## LppL protein (MSMEG_4196), Mycolicibacterium smegmatis

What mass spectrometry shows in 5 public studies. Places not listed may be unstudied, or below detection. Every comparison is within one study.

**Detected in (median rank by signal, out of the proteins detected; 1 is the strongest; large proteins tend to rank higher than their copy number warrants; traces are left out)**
- cultured cells: rank 1200 of 3600 (5 studies, 520 to 1900)

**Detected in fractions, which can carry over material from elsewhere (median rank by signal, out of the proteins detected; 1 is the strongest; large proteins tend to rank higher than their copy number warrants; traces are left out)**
- cultured cells, ribosomes: rank 510 of 3100 (1 study)

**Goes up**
- ΔaltRP mutant vs wild type, both zinc-limited [Mycolicibacterium smegmatis mc2155 altRP operon deletion mutant cultures vs Mycolicibacterium smegmatis mc2155 wild-type cultures]: 9.1x (n=3)
- heat shock 45 °C for 3 h vs 37 °C, wild type [Mycolicibacterium smegmatis MC2 155 cultures grown in 7H9 medium]: 1.6x (n=3)

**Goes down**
- altRP complement vs ΔaltRP mutant, both zinc-limited [Mycolicibacterium smegmatis mc2155 altRP deletion mutant complemented with altRP in trans cultures vs Mycolicibacterium smegmatis mc2155 altRP operon deletion mutant cultures]: 5.7x (n=3)